ACSS1 (Acetyl-coenzyme A synthetase), Felis catus [A0ABI7VY41]

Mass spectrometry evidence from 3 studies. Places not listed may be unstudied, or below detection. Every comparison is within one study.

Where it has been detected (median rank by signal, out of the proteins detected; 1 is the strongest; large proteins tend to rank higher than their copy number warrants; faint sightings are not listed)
renal cortex: no. 430 of 2600 (1 study)
renal medulla: no. 610 of 2400 (1 study)
connective tissue: no. 680 of 1800 (1 study)
oocytes: no. 1800 of 3200 (1 study)